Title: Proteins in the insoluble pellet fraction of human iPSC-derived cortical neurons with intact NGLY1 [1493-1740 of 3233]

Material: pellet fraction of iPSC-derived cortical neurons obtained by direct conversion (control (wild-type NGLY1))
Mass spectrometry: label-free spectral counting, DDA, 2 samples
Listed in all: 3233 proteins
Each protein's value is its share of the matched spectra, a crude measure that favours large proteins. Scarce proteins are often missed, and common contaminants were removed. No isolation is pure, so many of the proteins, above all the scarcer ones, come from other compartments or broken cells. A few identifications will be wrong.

ECH1  0.018%, known location: mitochondrion and peroxisome
GNS  0.018%, known location: lysosome
NPLOC4  0.018%, known location: cytoplasm and cytosol
RCN2  0.018%, known location: endoplasmic reticulum
GRSF1  0.018%, known location: mitochondrion and cytoplasm
MRPL28  0.018%, known location: mitochondrion
DCTN4  0.018%, known location: cytoplasm and cytoskeleton
HIBADH  0.018%, known location: mitochondrion
AAAS  0.018%, known location: nucleus and nuclear pore complex
CRABP2  0.018%, known location: cytoplasm and endoplasmic reticulum
RPA1  0.018%, known location: nucleus and pml body
ARFGEF1  0.018%, known location: cytoplasm and perinuclear region
ATP8A1  0.018%, known location: cytoplasmic vesicle and secretory vesicle
TM9SF4  0.018%, known location: membrane and Golgi
BHMT  0.017%, known location: cytoplasm and cytosol
TBL2  0.017%
CEBPZ  0.017%, known location: nucleus
XRN2  0.017%, known location: nucleus and nucleolus
TOP2A  0.017%, detected in 1 of 2, known location: cytoplasm and nucleus
H1-3  0.017%, detected in 1 of 2, known location: nucleus and chromosome
THYN1  0.017%, known location: nucleus
CARS2  0.017%, known location: mitochondrion
TTC5  0.017%, known location: nucleus and cytoplasm
COQ5  0.017%, known location: mitochondrion
LTA4H  0.017%, known location: cytoplasm
SRPRA  0.017%, known location: endoplasmic reticulum
SF3A3  0.017%, known location: nucleus
SNRPB2  0.017%, known location: nucleus
NDUFB9  0.017%, known location: mitochondrion
MAP2K6  0.017%, known location: nucleus and cytoplasm
TXN  0.017%, known location: nucleus and cytoplasm
NDUFS7  0.017%, known location: mitochondrion
SH3GLB1  0.017%, known location: cytoplasm and Golgi
MBOAT7  0.017%, known location: endoplasmic reticulum
GAMT  0.017%
ATP6V1D  0.017%, known location: membrane and cytoplasmic vesicle
POLDIP2  0.017%, known location: mitochondrion and nucleus
MRPS34  0.017%, known location: mitochondrion
GPX4  0.017%, known location: mitochondrion and cytoplasm
NUDCD1  0.017%, known location: cytoplasm and nucleus
PCCB  0.017%, known location: mitochondrion
ENAH  0.017%, known location: cytoplasm and cytoskeleton
SDF2  0.017%, known location: secreted
ARMCX3  0.017%, known location: mitochondrion and cytoplasm
ETHE1  0.017%, known location: cytoplasm and nucleus
ALG9  0.017%, known location: endoplasmic reticulum
GBF1  0.017%, known location: Golgi and endoplasmic reticulum
PPP6C  0.017%, known location: mitochondrion and cytoplasm
SMARCA1  0.017%, known location: nucleus and chromosome
SMCHD1  0.017%, known location: chromosome
HMOX2  0.017%, known location: microsome membrane and endoplasmic reticulum
PYCR2  0.017%, known location: cytoplasm and mitochondrion
CNOT9  0.017%, known location: nucleus and cytoplasm
CTNNB1  0.017%, known location: cytoplasm and nucleus
EPPK1  0.017%, known location: cytoplasm and cytoskeleton
CLPTM1  0.017%, known location: membrane
SEC23IP  0.017%, known location: cytoplasmic vesicle and copii-coated vesicle membrane
NUP107  0.017%, known location: nucleus and nuclear pore complex
GLRX3  0.017%, known location: cytoplasm and cytosol
PCNA  0.017%, known location: nucleus
RPL37A  0.017%, known location: cytoplasm
CAPN1  0.017%, known location: cytoplasm and cell membrane
YBX1  0.017%, known location: cytoplasm and nucleus
LAMC1  0.016%, known location: secreted and extracellular space
SACS  0.016%, known location: cytoplasm
MAP4  0.016%, known location: cytoplasm and cytoskeleton
VBP1  0.016%, known location: cytoplasm and nucleus
EXOC8  0.016%, known location: cytoplasm and perinuclear region
GDPD1  0.016%, known location: cytoplasm and membrane
RHEB  0.016%, known location: endomembrane system and lysosome
FKBP5  0.016%, known location: cytoplasm and nucleus
EPM2AIP1  0.016%, known location: endoplasmic reticulum
BOLA2  0.016%, known location: cytoplasm and nucleus
SHPK  0.016%, known location: cytoplasm
SLC25A4  0.016%, known location: mitochondrion and membrane
NUDT21  0.016%, known location: nucleus and cytoplasm
TPPP  0.016%, known location: Golgi and cytoplasm
PGLS  0.016%, known location: cytoplasm
TPD52  0.016%
GRPEL1  0.016%, known location: mitochondrion
VPS16  0.016%, known location: late endosome membrane and lysosome
DYNLL2  0.016%, known location: cytoplasm and cytoskeleton
ECI2  0.016%, known location: mitochondrion and peroxisome
MRPL45  0.016%, known location: mitochondrion
PIP5K1C  0.016%, known location: cell membrane and endomembrane system
PDK3  0.016%, known location: mitochondrion
NXF1  0.016%, known location: nucleus and nucleoplasm
SCP2  0.016%, known location: peroxisome and cytoplasm
STRN4  0.016%, known location: cytoplasm
ADPGK  0.016%, known location: secreted
NDUFV2  0.016%, known location: mitochondrion
VRK1  0.016%, known location: nucleus and cytoplasm
PYGM  0.016%
RTN3  0.016%, known location: endoplasmic reticulum and Golgi
MRPL9  0.016%, known location: mitochondrion
RBM12B  0.016%
GHITM  0.016%, known location: mitochondrion
ARL1  0.016%, known location: Golgi and membrane
FTSJ3  0.016%, known location: nucleus and nucleolus
SNX3  0.016%, known location: early endosome and cytoplasmic vesicle
GGH  0.016%, known location: secreted and extracellular space
RPL34  0.016%, known location: cytoplasm and cytosol
CNTFR  0.016%, known location: cell membrane
TMEM33  0.016%, known location: endoplasmic reticulum and melanosome
CLUH  0.016%, known location: cytoplasm and cytoplasmic granule
RFC3  0.016%, known location: nucleus
FLNB  0.016%, known location: cytoplasm and cell cortex
ARSF  0.015%, known location: secreted
PLCL1  0.015%, known location: cytoplasm
HMGB2  0.015%, known location: nucleus and chromosome
HINT3  0.015%, known location: cytoplasm and nucleus
PPP1R21  0.015%, known location: early endosome
TIA1  0.015%, known location: nucleus and cytoplasm
STK39  0.015%, known location: cytoplasm and nucleus
SH3GL1  0.015%, known location: cytoplasm and early endosome membrane
RHOB  0.015%, known location: late endosome membrane and cell membrane
MRPS18B  0.015%, known location: mitochondrion
BCS1L  0.015%, known location: mitochondrion
HSPA2  0.015%, known location: cytoplasm and cytoskeleton
SDR39U1  0.015%
AGTPBP1  0.015%, known location: cytoplasm and cytosol
EIF2B4  0.015%, known location: cytoplasm and cytosol
SNAP91  0.015%, known location: cell membrane and membrane
MRPS35  0.015%, known location: mitochondrion
ADK  0.015%, known location: nucleus and cytoplasm
CUL2  0.015%, known location: nucleus
SNRPA1  0.015%, known location: nucleus
PTGR1  0.015%, known location: cytoplasm
GMFB  0.015%
ACOX3  0.015%, known location: peroxisome
PPM1A  0.015%, known location: nucleus and cytoplasm
SNRPD3  0.015%, known location: cytoplasm and cytosol
MRPS23  0.015%, known location: mitochondrion
ARF6  0.015%, known location: cytoplasm and cytosol
PUM1  0.015%, known location: cytoplasm and p-body
FUBP3  0.015%, known location: nucleus
ATP6V1G1  0.015%, known location: apical cell membrane
PRAF2  0.015%, known location: endosome membrane
SNRPD1  0.015%, known location: cytoplasm and cytosol
MTPN  0.015%, known location: cytoplasm and nucleus
DTYMK  0.015%
HCCS  0.015%, known location: mitochondrion and membrane
SEC13  0.015%, known location: cytoplasmic vesicle and copii-coated vesicle membrane
SURF4  0.015%, known location: endoplasmic reticulum and Golgi
CPVL  0.015%
AAK1  0.015%, known location: cell membrane and membrane
PCDHGB4  0.015%, known location: cell membrane
TMEM205  0.015%, known location: membrane
MRPL3  0.015%, known location: mitochondrion
CDS2  0.015%, known location: endoplasmic reticulum
TACO1  0.015%, known location: mitochondrion
MADD  0.015%, known location: cell membrane and cytoplasm
PDS5A  0.015%, known location: nucleus
DARS2  0.015%, known location: mitochondrion
PPAT  0.015%
TOLLIP  0.015%, known location: cytoplasm and endosome
ITPA  0.015%, known location: cytoplasm
MEST  0.015%, known location: endoplasmic reticulum
CCDC51  0.015%, known location: mitochondrion
PCSK1  0.015%, known location: cytoplasmic vesicle and secretory vesicle
MRPL44  0.015%, known location: mitochondrion
SNRNP40  0.015%, known location: nucleus
FAHD1  0.015%, known location: mitochondrion and cytoplasm
BOP1  0.015%, known location: nucleus and nucleolus
NIT2  0.015%, known location: cytoplasm
SRPK2  0.015%, known location: cytoplasm and nucleus
NPTN  0.015%, known location: cell membrane and postsynaptic density
NDUFB8  0.015%, known location: mitochondrion
AKT1  0.015%, known location: cytoplasm and nucleus
PIGS  0.015%, known location: endoplasmic reticulum
PREB  0.015%, known location: endoplasmic reticulum and nucleus
SSR4  0.015%, known location: endoplasmic reticulum
MECP2  0.015%, known location: nucleus
COPE  0.015%, known location: cytoplasm and Golgi
PTRH2  0.015%, known location: mitochondrion
STK26  0.015%, detected in 1 of 2, known location: cytoplasm and Golgi
TMLHE  0.014%, known location: mitochondrion
CMIP  0.014%, known location: nucleus and cytoplasm
VPS36  0.014%, known location: cytoplasm and endosome
LASP1  0.014%, known location: cytoplasm and cell cortex
SNX1  0.014%, known location: endosome membrane and Golgi
VPS45  0.014%, known location: Golgi and endosome membrane
RAB39B  0.014%, known location: cell membrane and cytoplasmic vesicle membrane
PPM1E  0.014%, known location: nucleus and cytoplasm
RAP2C  0.014%, known location: cytoplasm and recycling endosome membrane
CISD2  0.014%, known location: endoplasmic reticulum and mitochondrion
NOVA1  0.014%, known location: nucleus
SUGT1  0.014%, known location: cytoplasm and nucleus
NAMPT  0.014%, known location: nucleus and cytoplasm
PNPLA8  0.014%, known location: endoplasmic reticulum and mitochondrion
SRSF5  0.014%, known location: nucleus
ILKAP  0.014%, known location: cytoplasm
TMX4  0.014%, known location: nucleus and endoplasmic reticulum
RAB5B  0.014%, known location: cell membrane and early endosome membrane
NDUFAB1  0.014%, known location: mitochondrion
TUBB2A  0.014%, known location: cytoplasm and cytoskeleton
NUBP2  0.014%, known location: nucleus and cytoplasm
TFCP2  0.014%, known location: nucleus
SNX9  0.014%, known location: cytoplasmic vesicle membrane and cell membrane
MYG1  0.014%, known location: nucleus and nucleoplasm
MAP2K1  0.014%, known location: cytoplasm and cytoskeleton
CRNKL1  0.014%, known location: nucleus
DHX29  0.014%, known location: cytoplasm
PPM1G  0.014%, known location: cytoplasm and membrane
SF3B2  0.014%, known location: nucleus
ISOC2  0.014%, known location: cytoplasm and nucleus
AKAP12  0.014%, known location: cytoplasm and cell cortex
ASPH  0.014%, known location: endoplasmic reticulum and sarcoplasmic reticulum membrane
BCKDK  0.014%, known location: mitochondrion
AQR  0.014%, known location: nucleus and nucleoplasm
ACSS2  0.014%, known location: cytoplasm and cytosol
NDRG4  0.014%, known location: cytoplasm and cytosol
TCF25  0.014%, known location: nucleus and cytoplasm
EIF2A  0.014%
UBE2N  0.014%, known location: nucleus and cytoplasm
SRRM2  0.014%, known location: nucleus
CHP1  0.014%, known location: nucleus and cytoplasm
MAPRE3  0.014%, known location: cytoplasm and cytoskeleton
NUDT3  0.014%, known location: cytoplasm and nucleus
EIF4E  0.014%, known location: cytoplasm and p-body
IST1  0.014%, known location: cytoplasmic vesicle and cytoplasm
SF3A1  0.014%, known location: nucleus
FN3K  0.014%
MAGOH/MAGOHB  0.014%, known location: nucleus and cytoplasm
PBRM1  0.014%, known location: nucleus
PDCD6  0.014%, known location: endoplasmic reticulum and cytoplasmic vesicle
TMPO  0.014%, known location: nucleus and chromosome
ELAC2  0.014%, known location: mitochondrion and nucleus
GMPPA  0.014%, known location: cytoplasm
LRP1  0.014%, known location: cell membrane and membrane
HLA-C  0.014%, known location: cell membrane and endoplasmic reticulum
HDGFL3  0.014%, known location: nucleus
SLC25A20  0.014%, known location: mitochondrion
NOP9  0.014%
GNL3  0.014%, known location: nucleus and nucleolus
PIGT  0.014%, known location: endoplasmic reticulum
NOC2L  0.014%, known location: nucleus and nucleoplasm
OCIAD1  0.014%, known location: endosome
SMC4  0.014%, known location: nucleus and cytoplasm
CUL1  0.014%
P4HA1  0.014%, known location: endoplasmic reticulum
SNRPN  0.014%, detected in 1 of 2, known location: nucleus
PTP4A2  0.013%, known location: cell membrane and early endosome
CLTA  0.013%, known location: cytoplasmic vesicle membrane and membrane
ACTR1B  0.013%, known location: cytoplasm and cytoskeleton
SH3GLB2  0.013%, known location: cytoplasm
CNRIP1  0.013%
CCDC88A  0.013%, known location: cell membrane and cytoplasm